== Caenorhabditis elegans Fungal lipase-type domain-containing protein (CELE_Y54G2A.45) ==

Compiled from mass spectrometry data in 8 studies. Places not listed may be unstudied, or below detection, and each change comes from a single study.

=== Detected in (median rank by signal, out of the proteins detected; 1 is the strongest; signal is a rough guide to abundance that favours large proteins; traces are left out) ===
- intestine: rank 1100 of 2100 (1 study)
- whole body: rank 2300 of 5100 (4 studies, 1000 to 3400)
- whole animal: rank 2200 of 4300 (1 study)
- larva: rank 2100 of 3300 (1 study)

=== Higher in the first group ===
- L3 larvae (exiting dauer) vs dauer larvae [whole daf-2(e1370) mutant Caenorhabditis elegans larvae]: quantified only in L3 larva (n=3)
- vhl-1(ok161) mutant vs wild type [young adult Caenorhabditis elegans worms]: quantified only in vhl-1 mutant (n=3)

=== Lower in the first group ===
- daf-2(e1370) vs wild type, both at day 15 of adulthood [whole adult C. elegans worms]: 3.1x (n=4)
- ncl-1 RNAi vs control RNAi at adult day 2 [whole adult Caenorhabditis elegans worms fed E. coli HT115]: 3.1x (n=5)
- adult day 12 vs adult day 2, both control RNAi [whole adult Caenorhabditis elegans worms fed E. coli HT115]: quantified only in control day 2 (n=5)

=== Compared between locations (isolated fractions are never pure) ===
- gonad vs intestine, tissue pooled from five worms [Caenorhabditis elegans]: quantified only in intestine, 5 worms (n=4)